== VHL (von Hippel-Lindau disease tumor suppressor), Homo sapiens ==

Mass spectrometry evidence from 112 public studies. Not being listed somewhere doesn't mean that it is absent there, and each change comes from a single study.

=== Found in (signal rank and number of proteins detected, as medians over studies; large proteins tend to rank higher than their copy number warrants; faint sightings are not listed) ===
QBI-293 cells	#570 of 7000 (1 study)
ovarian carcinoma	#2300 of 4400 (1 study)
double-positive cells	#2900 of 5800 (1 study)
AML cells	#3300 of 6600 (1 study)
H1299 cells	#3600 of 7500 (2 studies, 3000 to 4200)
THP-1 macrophages	#2900 of 4900 (1 study)
blastocyst	#3200 of 5800 (1 study)
microglia	#3700 of 7200 (1 study)
neurons	#3300 of 5800 (1 study)
PANC-1 cells	#4100 of 8200 (2 studies, 3900 to 4200)
lung endothelial cells	#4100 of 8500 (1 study)
PC-3 cells	#3900 of 7600 (3 studies, 2900 to 5000)
aortic endothelial cells	#4200 of 8600 (1 study)
Jurkat cells	#4200 of 8400 (3 studies, 3300 to 4900)
brain endothelial cells	#4200 of 8500 (1 study)
cancer cell lines	#3900 of 7300 (1 study)
umbilical vein endothelial cells	#3800 of 6500 (1 study)
HUVEC	#4400 of 8500 (1 study)
liver endothelial cells	#4400 of 8400 (1 study)
PSN1 cells	#4500 of 8900 (1 study)
Flp-In 293 cells	#4200 of 7700 (1 study)
HEK293T cells	#4200 of 7200 (10 studies, middle half 2800 to 4900)
HEK293 cells	#4500 of 8200 (9 studies, middle half 4100 to 5100)
prostate cancer cells	#4800 of 9600 (1 study)
HAP1 cells	#4500 of 8300 (2 studies, 3400 to 5600)
HepG2 cells	#4500 of 8400 (2 studies, 3400 to 5700)
kidney endothelial cells	#4600 of 8500 (1 study)
lymphoma cell lines	#4800 of 9100 (1 study)
Huh7 cells	#4600 of 8200 (5 studies, 4100 to 7100)
Huh7 cells (Homo sapiens with MERS coronavirus)	#4200 of 6900 (1 study)
MDA-MB-231 cells	#4900 of 9300 (4 studies, 3100 to 5800)
LNCaP cells	#4800 of 8800 (1 study)
H460 cells	#4200 of 6500 (1 study)
blood outgrowth endothelial cells	#4700 of 8300 (1 study)
cardiac endothelial cells	#4800 of 8400 (1 study)
THP-1 cells	#4200 of 6600 (2 studies, 3600 to 4900)
MD55A3 cells	#4700 of 7700 (1 study)
HMy2.C1R cells	#4700 of 7700 (1 study)
iPSC-derived midbrain progenitor cells	#4400 of 6700 (1 study)
MFM223 and MDA-MB-231 cells	#4500 of 6900 (1 study)
pancreatic cancer cells	#4300 of 6300 (1 study)
MCF-7 cells	#4500 of 6700 (2 studies, 3600 to 5400)
HT-1080 cells	#5100 of 8500 (2 studies, 4700 to 5400)
adrenal gland	#4400 of 6300 (1 study)
BT-549 cells	#4800 of 7500 (1 study)
HEK293 Flp-In cells	#5100 of 8400 (1 study)
RKO cells	#4800 of 7300 (2 studies, 4600 to 5100)
A2780 cells	#4800 of 7300 (1 study)
MV4-11 cells	#5100 of 8100 (2 studies, 4400 to 5800)
Ishikawa cells	#4700 of 6800 (1 study)
induced neurons	#4800 of 7000 (2 studies, 4400 to 5200)
renal proximal tubular epithelial cells (Homo sapiens with BK polyomavirus)	#5000 of 7500 (1 study)
articular chondrocytes	#5000 of 7200 (1 study)
A549 cells	#5100 of 7500 (1 study)
renal proximal tubular epithelial cells	#5100 of 7500 (1 study)
iPSC-derived macrophages	#5800 of 9100 (1 study)
medulloblastoma	#5500 of 8200 (1 study)
medulloblastoma tumor	#5600 of 8300 (1 study)
T-REx-293 cells	#5800 of 8900 (1 study)
SH-SY5Y cells	#5700 of 8400 (1 study)
SNU-C5 cells	#5500 of 8000 (1 study)
Merkel cell carcinoma xenograft tumor (Homo sapiens with Mus musculus)	#6400 of 11000 (1 study)
SNU-C5 cells (Homo sapiens with Escherichia coli)	#6000 of 9100 (1 study)
iPSC-derived cardiomyocytes	#5800 of 8600 (2 studies, 4100 to 7600)
SK-MEL-28 cells	#7300 of 11000 (1 study)
1321N1 cells	#7500 of 11000 (1 study)

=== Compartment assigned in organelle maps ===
cytosol	U2OS cells, HEK293 cells, SGBS preadipocytes
cytosol, including cytoskeleton	MCF7 cells

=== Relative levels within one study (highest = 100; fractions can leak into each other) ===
haematopoietic and lymphoid cancer cell lines 100, stomach cancer cell lines 81, pleura cancer cell lines 73, thyroid cancer cells 64, down to esophagus cancer cell lines 32
BT-549 cells 100, MCF7 cells 71, LCC2 cells 70, HCC1937 cells 63, down to HCC1569 cells 47
HEK293T cells 100, Jurkat cells 97, CAL-33 cells 52, SK-N-AS cells 46
SNU-387 cells 100, PH5CH hepatocytes 60, HLE cells 50, Huh7 cells 49, down to HepG2 cells 25
SNU-387 cells 100, PH5CH cells 60, PH5CH-LTm cells 59, HLE cells 51, down to HepG2 cells 26

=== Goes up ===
human HEK293T cells | MG132 vs DMSO in cysteine-free medium | 1.9x (n=4)
human HFFF-TERT fibroblasts | MG132 (from 2 h after infection) vs no MG132, in vaccinia virus infection at 12 h | 1.3x (n=3)
H9 human embryonic stem cells differentiating into induced neurons by NGN2 induction | day 1 vs day 0 of neuronal differentiation | 3.3x (n=2)
H9 human embryonic stem cells differentiating into induced neurons by NGN2 induction | day 2 vs day 0 of neuronal differentiation | 3.2x (n=2)
H9 human embryonic stem cells differentiating into induced neurons by NGN2 induction | day 4 vs day 0 of neuronal differentiation | 2.3x (n=2)
H9 human embryonic stem cells differentiating into induced neurons by NGN2 induction | day 6 vs day 0 of neuronal differentiation | 2.3x (n=2); this study has 3 more such comparisons
human iPSC-derived cells carrying doxycycline-inducible NGN2, cultured feeder-free | day 7 of neuronal induction vs undifferentiated iPSCs | 2.1x (n=3)
human iPSC-derived cells carrying doxycycline-inducible NGN2, cultured feeder-free | day 14 of neuronal induction vs undifferentiated iPSCs | 1.7x (n=3)
human induced pluripotent stem cells differentiated into keratinocytes in culture | passage 0 vs day 17 of differentiation | 1.6x (n=5)
human KOLF2.1J iPSCs differentiated into neurons in culture | day 3 of neuronal differentiation vs undifferentiated iPSCs | 1.7x (n=5)
human MCF7 breast cancer cells | long-term estrogen-deprived (LTED) cells in their own estrogen-free medium vs parental cells in normal medium | 1.6x (n=3)
human OVCAR-8 ovarian cancer cells | ATG9A knockout vs sgGAL4 control | 1.5x (n=3)
human SW620 colorectal adenocarcinoma cells vs human SW480 colorectal adenocarcinoma cells | SW620 vs SW480 cells | 2x (n=3)

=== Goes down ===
human A549 cells | influenza A virus infection (18 h) vs mock | 2.2x (n=3)
human EW-1 Ewing sarcoma cells with doxycycline-inducible EWSR1-FLI1 shRNA | doxycycline-induced EWSR1-FLI1 knockdown vs untreated | 1.7x (n=3)
human gingival fibroblasts cultured in vitro | HSV-1 infection 36 h vs 0 h | 1.9x (n=3)
human gingival fibroblasts cultured in vitro | HSV-1 infection 72 h vs 0 h | 1.6x (n=3)
human HCT-116 colon cancer cells | CB039 (24 h) vs DMSO | 1.6x (n=4)
human HCT116 cells with auxin-inducible degron-tagged UPF1 | auxin-induced UPF1 depletion (24 h) vs DMSO | 2.6x (n=4)
human HEK293 cells | BI03058451 (1 µM, 24 h) vs DMSO | 2.6x (n=3)
human HEK293 cells | cycloheximide (100 µg/ml, 24 h) vs DMSO | 2.5x (n=3)
human HEK293 cells | CC-885 (1 µM, 24 h) vs DMSO | 2.4x (n=3)
human HEK293 cells | COX6B1 knockout vs wild type | 2.9x (n=3)
human HEK293T cells | chronic heat stress 39 °C for 1 day vs 37 °C, Hsp90α knockout | 3.4x (n=3)
human HEK293T cells | chronic heat stress 39 °C for 1 day vs 37 °C, Hsp90β knockout | 4.8x (n=3)
human HEK293T cells | DMAC1 knockout vs wild type | quantified only in wild type (n=3)
human HepG2 hepatoma cells | diclofenac vs DMSO vehicle | 2.1x (n=3)
human iPSC-derived cardiomyocytes | day 60 vs day 5 of maturation, cTnC D65A mutant | 4.3x (n=3)
human iPSC-derived (KOLF2.1J) neurons differentiated for 21 days | HSV-1 (MOI 1, 5 days) vs mock infection | 1.9x (n=3)
human K562 leukemia cells | CDS2 knockout vs control sgRNA | 3.7x (n=4)
human LNCaP cells | compound T (48 h) vs DMSO | 2.2x (n=3)
human MM.1S multiple myeloma cells | E14 (1 µM, 18 h) vs DMSO | 2.6x (n=4)
human SW1222 colorectal cancer cells | hypoxia vs normoxia, both at pH 6.4 | 1.6x (n=3)
human SW1222 colorectal cancer cells | acidic pH 6.4 vs pH 7.4, both in hypoxia | 2x (n=3)
PMA-differentiated human THP-1 macrophages | MVA infection (12 h) vs mock-infected (12 h) | 1.6x (n=2)
PMA-differentiated human THP-1 macrophages | MVA infection with cytosine arabinoside (12 h) vs mock-infected (12 h) | 1.4x (n=2)
human U251 glioblastoma cells under continuous temozolomide treatment | temozolomide for 10 days vs untreated | 1.6x (n=5)

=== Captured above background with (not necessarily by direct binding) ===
anti-FLAG/STREP affinity purifications from human HEK293T cells | FLAG-STREP-Elongin-C/MYC-Elongin-B pull-down vs FLAG-STREP empty vector pull-down | quantified only in Elongin-C bait (n=3)
anti-FLAG pull-downs from human RCC4 cells | Flag-VHL pull-down vs control pull-down | quantified only in Flag-VHL (n=3)

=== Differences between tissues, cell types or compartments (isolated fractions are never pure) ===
Homo sapiens | HepG2 cells vs PH5CH hepatocytes | 2.4x lower (n=3)
Homo sapiens | hSYN1::dTomato+ neurons vs SOX2::EGFP+ progenitors at day 60 | 1.7x higher (n=3)